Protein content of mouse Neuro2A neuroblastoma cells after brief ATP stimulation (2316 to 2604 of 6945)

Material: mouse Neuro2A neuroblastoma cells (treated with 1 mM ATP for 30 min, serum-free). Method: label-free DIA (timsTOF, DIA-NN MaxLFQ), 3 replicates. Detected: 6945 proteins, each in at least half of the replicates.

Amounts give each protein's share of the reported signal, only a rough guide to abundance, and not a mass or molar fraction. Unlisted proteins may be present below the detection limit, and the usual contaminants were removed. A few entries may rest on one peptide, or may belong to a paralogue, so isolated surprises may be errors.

2316. Syn1 (Synapsin-1) [O88935]	62 ppm
2317. Utp14a (U3 small nucleolar RNA-associated protein 14 homolog A) [Q640M1]	62 ppm
2318. Snx9 (Sorting nexin-9) [Q91VH2]	62 ppm
2319. Ppp2r5a (Serine/threonine-protein phosphatase 2A 56 kDa regulatory subunit alpha isoform) [Q6PD03]	61 ppm
2320. Cfl2 (Cofilin-2) [P45591]	61 ppm
2321. Pih1d1 (PIH1 domain-containing protein 1) [Q9CQJ2]	61 ppm
2322. Nub1 (NEDD8 ultimate buster 1) [P54729]	61 ppm
2323. Ago2 (Protein argonaute-2) [Q8CJG0]	61 ppm
2324. Cnot10 (CCR4-NOT transcription complex subunit 10) [Q8BH15]	61 ppm
2325. Pcyox1 (Prenylcysteine oxidase 1) [Q9CQF9]	61 ppm
2326. Bcl7c (B-cell CLL/lymphoma 7 protein family member C) [O08664]	61 ppm
2327. Mta3 (Metastasis-associated protein MTA3) [Q924K8]	61 ppm
2328. Ptbp3 (Polypyrimidine tract-binding protein 3) [Q8BHD7]	61 ppm
2329. Cdca8 (Borealin) [Q8BHX3]	61 ppm
2330. Soga3	61 ppm
2331. Rbm5 (RNA-binding protein 5) [Q91YE7]	61 ppm
2332. Gcc1 (GRIP and coiled-coil domain-containing protein 1) [Q9D4H2]	61 ppm
2333. Hmgb3 (High mobility group protein B3) [O54879]	61 ppm
2334. Impact (Protein IMPACT) [O55091]	61 ppm
2335. Urod (Uroporphyrinogen decarboxylase) [P70697]	61 ppm
2336. Kif22 (Kinesin-like protein KIF22) [Q3V300]	61 ppm
2337. Crat (Carnitine O-acetyltransferase) [P47934]	61 ppm
2338. Zc3h14 (Zinc finger CCCH domain-containing protein 14) [Q8BJ05]	61 ppm
2339. Ncs1 (Neuronal calcium sensor 1) [Q8BNY6]	61 ppm
2340. Apool (MICOS complex subunit Mic27) [Q78IK4]	61 ppm
2341. Rab5a (Ras-related protein Rab-5A) [Q9CQD1]	61 ppm
2342. Prkra (Interferon-inducible double-stranded RNA-dependent protein kinase activator A) [Q9WTX2]	61 ppm
2343. Ogt (UDP-N-acetylglucosamine--peptide N-acetylglucosaminyltransferase 110 kDa subunit) [Q8CGY8]	61 ppm
2344. Agpat5 (1-acyl-sn-glycerol-3-phosphate acyltransferase epsilon) [Q9D1E8]	61 ppm
2345. Xrcc1 (DNA repair protein XRCC1) [Q60596]	61 ppm
2346. Commd3 (COMM domain-containing protein 3) [Q63829]	61 ppm
2347. Ctbp2 (C-terminal-binding protein 2) [P56546]	61 ppm
2348. Znf512 (Zinc finger protein 512) [Q69Z99]	60 ppm
2349. Odf2l (Protein BCAP) [Q9D478]	60 ppm
2350. Ascc3 (Activating signal cointegrator 1 complex subunit 3) [E9PZJ8]	60 ppm
2351. Tdrkh (Tudor and KH domain-containing protein) [Q80VL1]	60 ppm
2352. Rims2 (Regulating synaptic membrane exocytosis protein 2) [Q9EQZ7]	60 ppm
2353. Aasdhppt (L-aminoadipate-semialdehyde dehydrogenase-phosphopantetheinyl transferase) [Q9CQF6]	60 ppm
2354. Morf4l1 (Mortality factor 4-like protein 1) [P60762]	60 ppm
2355. Exosc1 (Exosome complex component CSL4) [Q9DAA6]	60 ppm
2356. Cd63 (CD63 antigen) [P41731]	60 ppm
2357. Cdk5 (Cyclin-dependent kinase 5) [P49615]	60 ppm
2358. Snap91 (Clathrin coat assembly protein AP180) [Q61548]	60 ppm
2359. Guk1 (Guanylate kinase) [Q64520]	60 ppm
2360. Pomgnt2 (Protein O-linked-mannose beta-1,4-N-acetylglucosaminyltransferase 2) [Q8BW41]	60 ppm
2361. Cul7 (Cullin-7) [Q8VE73]	60 ppm
2362. Mtco1 (Cytochrome c oxidase subunit 1) [P00397]	60 ppm
2363. Rbm42 (RNA-binding protein 42) [Q91V81]	60 ppm
2364. Herc2 (E3 ubiquitin-protein ligase HERC2) [Q4U2R1]	60 ppm
2365. Cdkn2aip (CDKN2A-interacting protein) [Q8BI72]	60 ppm
2366. Slc1a4 (Neutral amino acid transporter A) [O35874]	60 ppm
2367. Brat1 (Integrator complex assembly factor BRAT1) [Q8C3R1]	60 ppm
2368. Vamp7 (Vesicle-associated membrane protein 7) [P70280]	59 ppm
2369. Trmt6 (tRNA (adenine(58)-N(1))-methyltransferase non-catalytic subunit TRM6) [Q8CE96]	59 ppm
2370. Cwc27 (Spliceosome-associated protein CWC27 homolog) [Q3TKY6]	59 ppm
2371. Ptpn1 (Tyrosine-protein phosphatase non-receptor type 1) [P35821]	59 ppm
2372. Slc6a6 (Sodium- and chloride-dependent taurine transporter) [O35316]	59 ppm
2373. Cyb5r1 (NADH-cytochrome b5 reductase 1) [Q9DB73]	59 ppm
2374. Coro2b (Coronin-2B) [Q8BH44]	59 ppm
2375. Ugdh (UDP-glucose 6-dehydrogenase) [O70475]	59 ppm
2376. Septin6 (Septin-6) [Q9R1T4]	59 ppm
2377. Ppp2r5e (Serine/threonine-protein phosphatase 2A 56 kDa regulatory subunit epsilon isoform) [Q61151]	59 ppm
2378. Rpia (Ribose-5-phosphate isomerase) [P47968]	59 ppm
2379. Scyl2 (SCY1-like protein 2) [Q8CFE4]	59 ppm
2380. Eri1 (3'-5' exoribonuclease 1) [Q7TMF2]	59 ppm
2381. Ccnb1 (G2/mitotic-specific cyclin-B1) [P24860]	59 ppm
2382. Tmem11 (Transmembrane protein 11, mitochondrial) [Q8BK08]	59 ppm
2383. Capn6 (Calpain-6) [O35646]	59 ppm
2384. Mrpl13 (Large ribosomal subunit protein uL13m) [Q9D1P0]	59 ppm
2385. Zmpste24 (CAAX prenyl protease 1 homolog) [Q80W54]	59 ppm
2386. Scamp2 (Secretory carrier-associated membrane protein 2) [Q9ERN0]	59 ppm
2387. Cnpy4 (Protein canopy homolog 4) [Q8BQ47]	59 ppm
2388. Adnp (Activity-dependent neuroprotector homeobox protein) [Q9Z103]	59 ppm
2389. Sun1 (SUN domain-containing protein 1) [Q9D666]	59 ppm
2390. Hspa12a (Heat shock 70 kDa protein 12A) [Q8K0U4]	59 ppm
2391. Kif4 (Chromosome-associated kinesin KIF4) [P33174]	59 ppm
2392. Vps13c (Intermembrane lipid transfer protein VPS13C) [Q8BX70]	59 ppm
2393. Coq3 (Ubiquinone biosynthesis O-methyltransferase, mitochondrial) [Q8BMS4]	59 ppm
2394. Nxn (Nucleoredoxin) [P97346]	59 ppm
2395. Qsox2 (Sulfhydryl oxidase 2) [Q3TMX7]	59 ppm
2396. Erap1 (Endoplasmic reticulum aminopeptidase 1) [Q9EQH2]	59 ppm
2397. Stat1 (Signal transducer and activator of transcription 1) [P42225]	59 ppm
2398. Taf9 (Transcription initiation factor TFIID subunit 9) [Q8VI33]	58 ppm
2399. Dnttip2 (Deoxynucleotidyltransferase terminal-interacting protein 2) [Q8R2M2]	58 ppm
2400. Hid1 (Protein HID1) [Q8R1F6]	58 ppm
2401. Creld2 (Protein disulfide isomerase Creld2) [Q9CYA0]	58 ppm
2402. Mrps18b (Small ribosomal subunit protein mS40) [Q99N84]	58 ppm
2403. Txndc15 (Thioredoxin domain-containing protein 15) [Q6P6J9]	58 ppm
2404. Tnks1bp1 (182 kDa tankyrase-1-binding protein) [P58871]	58 ppm
2405. Ublcp1 (Ubiquitin-like domain-containing CTD phosphatase 1) [Q8BGR9]	58 ppm
2406. Cltb (Clathrin light chain B) [Q6IRU5]	58 ppm
2407. Pbdc1 (Protein PBDC1) [Q9D0B6]	58 ppm
2408. Msi1 (RNA-binding protein Musashi homolog 1) [Q61474]	58 ppm
2409. Icam2 (Intercellular adhesion molecule 2) [P35330]	58 ppm
2410. Ddx41 (Probable ATP-dependent RNA helicase DDX41) [Q91VN6]	58 ppm
2411. Prim2 (DNA primase large subunit) [P33610]	58 ppm
2412. Cfap20 (Cilia- and flagella-associated protein 20) [Q8BTU1]	58 ppm
2413. Ndufaf1 (Complex I intermediate-associated protein 30, mitochondrial) [Q9CWX2]	58 ppm
2414. Iscu (Iron-sulfur cluster assembly enzyme ISCU) [Q9D7P6]	58 ppm
2415. Tex10 (Testis-expressed protein 10) [Q3URQ0]	58 ppm
2416. Urb1 (Nucleolar pre-ribosomal-associated protein 1) [Q571H0]	58 ppm
2417. Naxd (ATP-dependent (S)-NAD(P)H-hydrate dehydratase) [Q9CZ42]	58 ppm
2418. Rad21 (Double-strand-break repair protein rad21 homolog) [Q61550]	58 ppm
2419. Wiz (Protein Wiz) [O88286]	58 ppm
2420. Cert1 (Ceramide transfer protein) [Q9EQG9]	58 ppm
2421. Selenoh (Selenoprotein H) [Q3UQA7]	58 ppm
2422. Clasp1 (CLIP-associating protein 1) [Q80TV8]	57 ppm
2423. Mrpl58 (Large ribosomal subunit protein mL62) [Q8R035]	57 ppm
2424. Gsk3b (Glycogen synthase kinase-3 beta) [Q9WV60]	57 ppm
2425. Fads1 (Acyl-CoA (8-3)-desaturase) [Q920L1]	57 ppm
2426. Ints11 (Integrator complex subunit 11) [Q9CWS4]	57 ppm
2427. Rrm2 (Ribonucleoside-diphosphate reductase subunit M2) [P11157]	57 ppm
2428. Ung (Uracil-DNA glycosylase) [P97931]	57 ppm
2429. Pmm1 (Phosphomannomutase 1) [O35621]	57 ppm
2430. Rbm27 (RNA-binding protein 27) [Q5SFM8]	57 ppm
2431. Sec61a2 (Protein transport protein Sec61 subunit alpha isoform 2) [Q9JLR1]	57 ppm
2432. Myo1c (Unconventional myosin-Ic) [Q9WTI7]	57 ppm
2433. Washc1 (WASH complex subunit 1) [Q8VDD8]	57 ppm
2434. Scpep1 (Retinoid-inducible serine carboxypeptidase) [Q920A5]	57 ppm
2435. Atad1 (Outer mitochondrial transmembrane helix translocase) [Q9D5T0]	57 ppm
2436. Frmd4a (FERM domain-containing protein 4A) [Q8BIE6]	57 ppm
2437. Pola1 (DNA polymerase alpha catalytic subunit) [P33609]	57 ppm
2438. Cops7b (COP9 signalosome complex subunit 7b) [Q8BV13]	57 ppm
2439. Rars2 (Probable arginine--tRNA ligase, mitochondrial) [Q3U186]	57 ppm
2440. Mrpl35 (Large ribosomal subunit protein bL35m) [Q9CQL6]	57 ppm
2441. Tp53 (Cellular tumor antigen p53) [P02340]	57 ppm
2442. Stim1 (Stromal interaction molecule 1) [P70302]	56 ppm
2443. Msto1 (Protein misato homolog 1) [Q2YDW2]	56 ppm
2444. Ckap2 (Cytoskeleton-associated protein 2) [Q3V1H1]	56 ppm
2445. Lims1 (LIM and senescent cell antigen-like-containing domain protein 1) [Q99JW4]	56 ppm
2446. Dctn3 (Dynactin subunit 3) [Q9Z0Y1]	56 ppm
2447. Cbr4 (3-oxoacyl-[acyl-carrier-protein] reductase) [Q91VT4]	56 ppm
2448. Ndufb4 (NADH dehydrogenase [ubiquinone] 1 beta subcomplex subunit 4) [Q9CQC7]	56 ppm
2449. Ica1 (Islet cell autoantigen 1) [P97411]	56 ppm
2450. Dynlrb1 (Dynein light chain roadblock-type 1) [P62627]	56 ppm
2451. Ubr7 (Putative E3 ubiquitin-protein ligase UBR7) [Q8BU04]	56 ppm
2452. Ier3ip1 (Immediate early response 3-interacting protein 1) [Q9CR20]	56 ppm
2453. Hax1 (HCLS1-associated protein X-1) [O35387]	56 ppm
2454. Ppp1r2 (Protein phosphatase inhibitor 2) [Q9DCL8]	56 ppm
2455. Isg20l2 (Interferon-stimulated 20 kDa exonuclease-like 2) [Q3U1G5]	56 ppm
2456. Cdc73 (Parafibromin) [Q8JZM7]	56 ppm
2457. Spryd7 (SPRY domain-containing protein 7) [Q3TFQ1]	56 ppm
2458. Rbm26 (RNA-binding protein 26) [Q6NZN0]	56 ppm
2459. Poldip2 (Polymerase delta-interacting protein 2) [Q91VA6]	56 ppm
2460. Mbnl2 (Muscleblind-like protein 2) [Q8C181]	56 ppm
2461. Sco2 (Protein SCO2 homolog, mitochondrial) [Q8VCL2]	56 ppm
2462. Coq4 (Ubiquinone biosynthesis protein COQ4 homolog, mitochondrial) [Q8BGB8]	56 ppm
2463. Rabggtb (Geranylgeranyl transferase type-2 subunit beta) [P53612]	56 ppm
2464. Ap3b2 (AP-3 complex subunit beta-2) [Q9JME5]	55 ppm
2465. Gga3 (ADP-ribosylation factor-binding protein GGA3) [Q8BMI3]	55 ppm
2466. Ccnd1 (G1/S-specific cyclin-D1) [P25322]	55 ppm
2467. Rock2 (Rho-associated protein kinase 2) [P70336]	55 ppm
2468. Ctu1 (Cytoplasmic tRNA 2-thiolation protein 1) [Q99J10]	55 ppm
2469. Mrps35 (Small ribosomal subunit protein mS35) [Q8BJZ4]	55 ppm
2470. Sec24a (Protein transport protein Sec24A) [Q3U2P1]	55 ppm
2471. Mrps31 (Small ribosomal subunit protein mS31) [Q61733]	55 ppm
2472. Acyp1 (Acylphosphatase-1) [P56376]	55 ppm
2473. Iws1 (Protein IWS1 homolog) [Q8C1D8]	55 ppm
2474. Orc5 (Origin recognition complex subunit 5) [Q9WUV0]	55 ppm
2475. Scp2 (Sterol carrier protein 2) [P32020]	55 ppm
2476. Arih1 (E3 ubiquitin-protein ligase ARIH1) [Q9Z1K5]	55 ppm
2477. Nmral1 (NmrA-like family domain-containing protein 1) [Q8K2T1]	55 ppm
2478. Scrib (Protein scribble homolog) [Q80U72]	55 ppm
2479. Soga1	55 ppm
2480. Camk2g (Calcium/calmodulin-dependent protein kinase type II subunit gamma) [Q923T9]	55 ppm
2481. Ppp1r11 (E3 ubiquitin-protein ligase PPP1R11) [Q8K1L5]	55 ppm
2482. Smarcb1 (SWI/SNF-related matrix-associated actin-dependent regulator of chromatin subfamily B member 1) [Q9Z0H3]	55 ppm
2483. Acsl6 (Long-chain-fatty-acid--CoA ligase 6) [Q91WC3]	55 ppm
2484. Mapk8ip3 (C-Jun-amino-terminal kinase-interacting protein 3) [Q9ESN9]	55 ppm
2485. Golga3 (Golgin subfamily A member 3) [P55937]	55 ppm
2486. Mpp6	55 ppm
2487. Aldh3a2 (Aldehyde dehydrogenase family 3 member A2) [P47740]	55 ppm
2488. Picalm (Phosphatidylinositol-binding clathrin assembly protein) [Q7M6Y3]	55 ppm
2489. Terf2 (Telomeric repeat-binding factor 2) [O35144]	55 ppm
2490. Degs1 (Sphingolipid delta(4)-desaturase DES1) [O09005]	55 ppm
2491. Mrps33 (Small ribosomal subunit protein mS33) [Q9D2R8]	54 ppm
2492. Slc25a15 (Mitochondrial ornithine transporter 1) [Q9WVD5]	54 ppm
2493. Rbm12 (RNA-binding protein 12) [Q8R4X3]	54 ppm
2494. Ddx31 (ATP-dependent DNA helicase DDX31) [Q6NZQ2]	54 ppm
2495. Slc25a20 (Mitochondrial carnitine/acylcarnitine carrier protein) [Q9Z2Z6]	54 ppm
2496. Rad23a (UV excision repair protein RAD23 homolog A) [P54726]	54 ppm
2497. Snx18 (Sorting nexin-18) [Q91ZR2]	54 ppm
2498. Comt (Catechol O-methyltransferase) [O88587]	54 ppm
2499. Map2 (Microtubule-associated protein 2) [P20357]	54 ppm
2500. Rttn (Rotatin) [Q8R4Y8]	54 ppm
2501. Bcas2 (Pre-mRNA-splicing factor SPF27) [Q9D287]	54 ppm
2502. Usp36 (Ubiquitin carboxyl-terminal hydrolase 36) [B1AQJ2]	54 ppm
2503. Pick1 (PRKCA-binding protein) [Q62083]	54 ppm
2504. Tcf25 (Ribosome quality control complex subunit TCF25) [Q8R3L2]	54 ppm
2505. Ufl1 (E3 UFM1-protein ligase 1) [Q8CCJ3]	54 ppm
2506. Rab23 (Ras-related protein Rab-23) [P35288]	54 ppm
2507. Pklr (Pyruvate kinase PKLR) [P53657]	54 ppm, seen in 2 of 3
2508. Abhd6 (Monoacylglycerol lipase ABHD6) [Q8R2Y0]	54 ppm
2509. Napg (Gamma-soluble NSF attachment protein) [Q9CWZ7]	54 ppm
2510. Bin1 (Myc box-dependent-interacting protein 1) [O08539]	54 ppm
2511. Cda (Cytidine deaminase) [P56389]	54 ppm
2512. Alg3 (Dol-P-Man:Man(5)GlcNAc(2)-PP-Dol alpha-1,3-mannosyltransferase) [Q8K2A8]	54 ppm
2513. Hmgcs1 (Hydroxymethylglutaryl-CoA synthase, cytoplasmic) [Q8JZK9]	54 ppm
2514. Tex30 (Testis-expressed protein 30) [Q3TUU5]	54 ppm
2515. Ppp1r12a (Protein phosphatase 1 regulatory subunit 12A) [Q9DBR7]	54 ppm
2516. Cryzl1 (Quinone oxidoreductase-like protein 1) [Q921W4]	54 ppm
2517. Cdc16 (Cell division cycle protein 16 homolog) [Q8R349]	54 ppm
2518. Cnot2 (CCR4-NOT transcription complex subunit 2) [Q8C5L3]	53 ppm
2519. Spcs3 (Signal peptidase complex subunit 3) [Q6ZWQ7]	53 ppm
2520. Eral1 (GTPase Era, mitochondrial) [Q9CZU4]	53 ppm
2521. Oxa1l (Mitochondrial inner membrane protein OXA1L) [Q8BGA9]	53 ppm
2522. Gripap1 (GRIP1-associated protein 1) [Q8VD04]	53 ppm
2523. Stag2 (Cohesin subunit SA-2) [O35638]	53 ppm
2524. Hnrnpul1 (Heterogeneous nuclear ribonucleoprotein U-like protein 1) [Q8VDM6]	53 ppm
2525. Mad1l1 (Mitotic spindle assembly checkpoint protein MAD1) [Q9WTX8]	53 ppm
2526. Fam20b (Glycosaminoglycan xylosylkinase) [Q8VCS3]	53 ppm
2527. Abhd11 (sn-1-specific diacylglycerol lipase ABHD11) [Q8K4F5]	53 ppm
2528. Pqbp1 (Polyglutamine-binding protein 1) [Q91VJ5]	53 ppm
2529. Saal1 (Protein SAAL1) [Q9D2C2]	53 ppm
2530. Purb (Transcriptional regulator protein Pur-beta) [O35295]	53 ppm
2531. Higd1a (HIG1 domain family member 1A, mitochondrial) [Q9JLR9]	53 ppm
2532. Baz1a (Bromodomain adjacent to zinc finger domain protein 1A) [O88379]	53 ppm
2533. Slc2a1 (Solute carrier family 2, facilitated glucose transporter member 1) [P17809]	53 ppm
2534. Gfm2 (Ribosome-releasing factor 2, mitochondrial) [Q8R2Q4]	53 ppm
2535. Brd4 (Bromodomain-containing protein 4) [Q9ESU6]	53 ppm
2536. Ddx51 (ATP-dependent RNA helicase DDX51) [Q6P9R1]	53 ppm
2537. Prkar2b (cAMP-dependent protein kinase type II-beta regulatory subunit) [P31324]	53 ppm
2538. Brd2 (Bromodomain-containing protein 2) [Q7JJ13]	53 ppm
2539. Kpna4 (Importin subunit alpha-3) [O35343]	53 ppm
2540. C1d (Nuclear nucleic acid-binding protein C1D) [O35473]	53 ppm
2541. Gba	53 ppm
2542. Abcc3 (ATP-binding cassette sub-family C member 3) [B2RX12]	53 ppm
2543. Peg3 (Paternally-expressed gene 3 protein) [Q3URU2]	53 ppm
2544. Hacd2 (Very-long-chain (3R)-3-hydroxyacyl-CoA dehydratase 2) [Q9D3B1]	53 ppm
2545. Polr1g (DNA-directed RNA polymerase I subunit RPA34) [Q76KJ5]	53 ppm
2546. Washc2 (WASH complex subunit 2) [Q6PGL7]	53 ppm
2547. Upf2 (Regulator of nonsense transcripts 2) [A2AT37]	53 ppm
2548. Vwa5a (von Willebrand factor A domain-containing protein 5A) [Q99KC8]	52 ppm
2549. Eno2 (Gamma-enolase) [P17183]	52 ppm
2550. Pak4 (Serine/threonine-protein kinase PAK 4) [Q8BTW9]	52 ppm
2551. Trappc3 (Trafficking protein particle complex subunit 3) [O55013]	52 ppm
2552. Fmr1 (Fragile X messenger ribonucleoprotein 1) [P35922]	52 ppm
2553. Ech1 (Delta(3,5)-Delta(2,4)-dienoyl-CoA isomerase, mitochondrial) [O35459]	52 ppm
2554. Stx7 (Syntaxin-7) [O70439]	52 ppm
2555. Nadk2 (NAD kinase 2, mitochondrial) [Q8C5H8]	52 ppm
2556. Cth (Cystathionine gamma-lyase) [Q8VCN5]	52 ppm
2557. Fnbp1l (Formin-binding protein 1-like) [Q8K012]	52 ppm
2558. Chn2 (Beta-chimaerin) [Q80XD1]	52 ppm
2559. Trappc9 (Trafficking protein particle complex subunit 9) [Q3U0M1]	52 ppm
2560. Lamp2 (Lysosome-associated membrane glycoprotein 2) [P17047]	52 ppm
2561. Mocs2	52 ppm
2562. Wdr11 (WD repeat-containing protein 11) [Q8K1X1]	52 ppm
2563. Ccdc22 (Coiled-coil domain-containing protein 22) [Q9JIG7]	52 ppm
2564. Gpd2 (Glycerol-3-phosphate dehydrogenase, mitochondrial) [Q64521]	52 ppm
2565. Cnn3 (Calponin-3) [Q9DAW9]	52 ppm
2566. Birc6 (Dual E2 ubiquitin-conjugating enzyme/E3 ubiquitin-protein ligase BIRC6) [O88738]	52 ppm
2567. Ubqln4 (Ubiquilin-4) [Q99NB8]	52 ppm
2568. Selenot (Thioredoxin reductase-like selenoprotein T) [P62342]	52 ppm
2569. Foxk1 (Forkhead box protein K1) [P42128]	52 ppm
2570. Dcaf8 (DDB1- and CUL4-associated factor 8) [Q8N7N5]	52 ppm
2571. Parva (Alpha-parvin) [Q9EPC1]	52 ppm
2572. Mtpap (Poly(A) RNA polymerase, mitochondrial) [Q9D0D3]	52 ppm
2573. Hgs (Hepatocyte growth factor-regulated tyrosine kinase substrate) [Q99LI8]	52 ppm
2574. Hccs (Holocytochrome c-type synthase) [P53702]	52 ppm
2575. Strip1 (Striatin-interacting protein 1) [Q8C079]	52 ppm
2576. Mrgbp (MRG/MORF4L-binding protein) [Q9DAT2]	52 ppm
2577. Akap1 (A-kinase anchor protein 1, mitochondrial) [O08715]	52 ppm
2578. Arl6ip1 (ADP-ribosylation factor-like protein 6-interacting protein 1) [Q9JKW0]	52 ppm
2579. Gosr2 (Golgi SNAP receptor complex member 2) [O35166]	52 ppm
2580. Klc2 (Kinesin light chain 2) [O88448]	51 ppm
2581. Nme3 (Nucleoside diphosphate kinase 3) [Q9WV85]	51 ppm
2582. Uqcc1 (Ubiquinol-cytochrome c reductase complex assembly factor 1) [Q9CWU6]	51 ppm
2583. Hdac6 (Protein deacetylase HDAC6) [Q9Z2V5]	51 ppm
2584. Mdp1 (Magnesium-dependent phosphatase 1) [Q9D967]	51 ppm
2585. Srpk2 (SRSF protein kinase 2) [O54781]	51 ppm
2586. Lama1 (Laminin subunit alpha-1) [P19137]	51 ppm
2587. Cnot9 (CCR4-NOT transcription complex subunit 9) [Q9JKY0]	51 ppm
2588. Denr (Density-regulated protein) [Q9CQJ6]	51 ppm
2589. Rala (Ras-related protein Ral-A) [P63321]	51 ppm
2590. Sfxn3 (Sideroflexin-3) [Q91V61]	51 ppm
2591. Riox2 (Ribosomal oxygenase 2) [Q8CD15]	51 ppm
2592. Ensa (Alpha-endosulfine) [P60840]	51 ppm
2593. Crnkl1 (Crooked neck-like protein 1) [P63154]	51 ppm
2594. Ppp2r1b (Serine/threonine-protein phosphatase 2A 65 kDa regulatory subunit A beta isoform) [Q7TNP2]	51 ppm
2595. Ankrd17 (Ankyrin repeat domain-containing protein 17) [Q99NH0]	51 ppm
2596. Cul1 (Cullin-1) [Q9WTX6]	51 ppm
2597. Plk1 (Serine/threonine-protein kinase PLK1) [Q07832]	51 ppm
2598. Nubp2 (Cytosolic Fe-S cluster assembly factor NUBP2) [Q9R061]	51 ppm
2599. Sars2 (Serine--tRNA ligase, mitochondrial) [Q9JJL8]	51 ppm
2600. Vps26b (Vacuolar protein sorting-associated protein 26B) [Q8C0E2]	51 ppm
2601. Wrnip1 (ATPase WRNIP1) [Q91XU0]	51 ppm
2602. Kin (DNA/RNA-binding protein KIN17) [Q8K339]	50 ppm
2603. Cd2bp2 (CD2 antigen cytoplasmic tail-binding protein 2) [Q9CWK3]	50 ppm
2604. Fads6 (Fatty acid desaturase 6) [Q80UG1]	50 ppm